Otud7b, ubiquitinyl hydrolase 1 in Rattus norvegicus [D3ZH40]

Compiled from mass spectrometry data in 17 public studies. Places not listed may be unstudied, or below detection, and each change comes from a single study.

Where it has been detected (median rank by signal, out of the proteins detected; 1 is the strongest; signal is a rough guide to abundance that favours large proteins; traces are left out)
- trigeminal ganglion | #1600 of 4800 (1 study)
- neocortex | #1700 of 3300 (1 study)
- heart | #2400 of 6400 (3 studies, 1900 to 4700)
- frontal cortex | #2700 of 5800 (2 studies, 1300 to 4100)
- hippocampus | #3500 of 8000 (3 studies, 3200 to 5100)
- cardiomyocytes | #3100 of 5500 (1 study)
- cerebellar white matter | #3300 of 4900 (1 study)
- bone marrow mesenchymal stromal cells | #4100 of 7300 (1 study)
- INS-1E cells | #5700 of 10000 (1 study)

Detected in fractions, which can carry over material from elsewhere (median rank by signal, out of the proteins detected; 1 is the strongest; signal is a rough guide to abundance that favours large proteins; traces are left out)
- cultured neuronal cells, culture medium | #460 of 2900 (1 study)

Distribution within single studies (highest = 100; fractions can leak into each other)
- fractions of INS-1E cells: cytoplasm 100, whole 42, membranes 9, nucleus 7

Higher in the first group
- 7-day myotubes vs undifferentiated myoblasts, in membrane-enriched fraction of rat L6 myoblast cell line differentiated into myotubes: 1.3x (n=3)

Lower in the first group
- NHE6 knockout vs wild type, in hippocampus of 8.5-month-old male rats: 1.3x (n=7)

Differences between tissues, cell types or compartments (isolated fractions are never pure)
- cytoplasm vs total lysate, in Rattus norvegicus INS-1E cells: 1.9x higher (n=3)

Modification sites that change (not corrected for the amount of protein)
- S100 phosphorylation (D3ZH40): aripiprazole vs untreated, in differentiated rat L6 myotubes: 1.5x lower (n=4)
- S100 phosphorylation (D3ZH40): thapsigargin vs untreated, in differentiated rat L6 myotubes: 4.1x higher (n=4)
- S103 phosphorylation (D3ZH40): DNP vs untreated, in differentiated rat L6 myotubes: 3.1x higher (n=4)
- S104 phosphorylation (D3ZH40): DNP vs untreated, in differentiated rat L6 myotubes: quantified only in DNP (n=4)
- S104 phosphorylation (D3ZH40): thapsigargin vs untreated, in differentiated rat L6 myotubes: quantified only in thapsigargin (n=4)
- S108 phosphorylation (D3ZH40): DNP vs untreated, in differentiated rat L6 myotubes: quantified only in DNP (n=4)
- S108 phosphorylation (D3ZH40): thapsigargin vs untreated, in differentiated rat L6 myotubes: quantified only in thapsigargin (n=4)